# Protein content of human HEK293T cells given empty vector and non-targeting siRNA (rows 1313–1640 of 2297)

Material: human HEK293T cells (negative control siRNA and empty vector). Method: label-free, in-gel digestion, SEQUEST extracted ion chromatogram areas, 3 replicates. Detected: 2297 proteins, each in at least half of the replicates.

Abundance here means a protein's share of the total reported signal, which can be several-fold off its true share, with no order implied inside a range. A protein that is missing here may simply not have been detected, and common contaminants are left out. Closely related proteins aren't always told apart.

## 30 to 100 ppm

• AAMDC
• ABCF3
• ABHD14B
• ACIN1
• ADK
• AFDN
• AK6
• AKAP8
• ALDH16A1
• ALDH3A2
• AMPD2
• ANKHD1
• ANXA4
• AP1M1
• AP2A1
• AP3D1
• AP3S1
• AQR
• ARG2
• ARPC2
• ATG3
• ATP2B1
• ATP6AP2
• ATP6V0D1
• ATXN2
• BAZ1A
• BCAT2
• BRD2
• BYSL
• CARM1
• CCDC6
• CD276
• CEBPZ
• CGGBP1
• CHD8
• CHERP
• CHP1
• CLASP1
• CLASP2
• CMAS
• CMTR1
• CNP
• COMT
• COPS3
• COPS7A
• CPS1
• CPSF2
• CPSF3
• CTNNA1
• CUL2
• CUL3
• CYB5B
• DAP3
• DBN1
• DBNL
• DCXR
• DDX52
• DHRS7
• DHRS7B
• DHX16
• DHX29
• DHX37
• DHX38
• DNAJB6
• DNAJC10
• DNAJC8
• DPH5
• DPY30
• DUSP3
• DYNC1LI2
• DYNLL1
• EEA1
• EEF1E1
• EGLN1
• EHD4
• EIF1
• EIF2B4
• EPB41
• EXOC8
• EXOSC10
• EXOSC2
• FAF2
• FAM114A2
• FAM120A
• FANCI
• FBL
• FBXO22
• FMR1
• FTO
• GAA
• GATAD2B
• GCAT
• GCFC2
• GCLM
• GLG1
• GNS
• GOLGA2
• GPATCH4
• GPD2
• GRB2
• GRWD1
• GTF3C1
• GTF3C3
• GYS1
• HCCS
• HDHD5
• HEATR1
• HEBP2
• HELLS
• HGH1
• HGS
• HIBADH
• HINT1
• HIP1R
• HLA-C
• HMGCS1
• HNRNPUL2
• HP1BP3
• HPF1
• HSD17B12
• HSPBP1
• HTRA2
• HYPK
• IBA57
• IDH3B
• IDH3G
• IDI1
• IK
• INTS1
• INTS3
• IPO11
• IPO9
• IRGQ
• ISOC1
• ISYNA1
• ITGA5
• JMJD6
• KGD4
• KIF1B
• KLC2
• LAMC1
• LAS1L
• LEMD3
• LGMN
• LUC7L
• MACF1
• MAD1L1
• MAPK14
• MAX
• MCCC2
• MINPP1
• MKI67
• MPST
• MRPL1
• MRPL11
• MRPL15
• MRPL28
• MRPL39
• MRPL40
• MRPS11
• MRPS18B
• MRPS25
• MRPS27
• MYO6
• NAGK
• NAPA
• NCBP1
• NCKAP1
• NCSTN
• NDUFA9
• NDUFAF3
• NDUFB9
• NEFL
• NELFB
• NHP2
• NIBAN2
• NOL6
• NOP56
• NRBP1
• NSUN5
• NUDCD2
• NUDT1
• NUFIP2
• NUP188
• NUP62
• NXN
• OCRL
• OGDH
• OGT
• OXSR1
• P4HA1
• P4HA2
• PAPSS1
• PBDC1
• PC
• PDCD10
• PDCD4
• PFDN4
• PFDN6
• PITPNA
• PLD3
• PLEC
• PMPCA
• PNO1
• PNPO
• POFUT1
• POLA2
• POLR2A
• POLR2B
• POLR3A
• POLR3C
• POLRMT
• PPFIA1
• PPIE
• PPIG
• PPIL4
• PPP1R7
• PPP4R3A
• PROCR
• PTRH2
• PTRHD1
• PUS7
• QTRT2
• RAE1
• RAP1GDS1
• RAP2C
• RDH11
• RIC8A
• RIF1
• RNF20
• RPRD2
• RPS6
• RSU1
• RTCA
• SAAL1
• SACM1L
• SART3
• SBDS
• SCAF4
• SCAF8
• SCAMP3
• SDF2L1
• SEC16A
• SEC23B
• SEC24B
• SEC24C
• SEC63
• SERPINB1
• SERPINB6
• SGPL1
• SHTN1
• SLC16A1
• SLC4A1AP
• SMARCA4
• SMARCC1
• SMARCC2
• SMCHD1
• SNAP29
• SNRNP40
• SNTB2
• SNW1
• SNX4
• SNX5
• SON
• SPAG9
• SPDL1
• SPOUT1
• SPR
• SRP72
• SRPK1
• SRPK2
• STAG2
• STAT1
• SUMF2
• SUPT16H
• TBC1D4
• TBCB
• TBRG4
• TES
• TFB1M
• THOC1
• THOP1
• TIGAR
• TIPRL
• TKFC
• TLE4
• TMEM43
• TNKS1BP1
• TOX4
• TP53
• TPD52
• TPP1
• TPP2
• TRMT1
• TRMT10C
• TRUB1
• TTC4
• TTC9C
• TTF2
• UBA3
• UBA6
• UBE2A
• UBE2S
• UBE3C
• UBQLN4
• UBR5
• UGDH
• UHRF1
• UNG
• UTP14A
• UTP20
• VAMP3
• VBP1
• VPS53
• WBP11
• WBP2
• WDHD1
• WDR33
• WDR61
• WDR82
• XPO7
• XRCC1
• YME1L1
• YTHDC2
• ZC3H11A
• ZC3H14
• ZNF326
• ZNF638